**Rattus norvegicus Cdh16 (Cadherin-16)**

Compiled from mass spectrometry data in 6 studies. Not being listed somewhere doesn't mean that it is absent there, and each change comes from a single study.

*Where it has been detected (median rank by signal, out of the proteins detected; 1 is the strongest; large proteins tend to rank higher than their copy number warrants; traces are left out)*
- kidney | #340 of 6200 (4 studies, 200 to 760)
- glomerulus | #650 of 6200 (1 study)
- kidney tubules | #660 of 5900 (1 study)
- urine | #450 of 1900 (1 study)

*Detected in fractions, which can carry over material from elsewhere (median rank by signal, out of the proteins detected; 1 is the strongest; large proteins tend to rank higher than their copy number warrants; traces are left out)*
- juxtamedullary renal cortex, depleted of abundant proteins | #360 of 1500 (1 study)
- outer renal cortex, depleted of abundant proteins | #380 of 1500 (1 study)

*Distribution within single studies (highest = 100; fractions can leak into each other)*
- kidney 100, testis 29

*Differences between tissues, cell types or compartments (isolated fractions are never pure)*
- kidney vs liver, in Rattus norvegicus: quantified only in kidney (n=3)
- lung vs kidney, in Rattus norvegicus: quantified only in kidney (n=4)
- testis vs kidney, in Rattus norvegicus: 3.3-fold lower (n=4)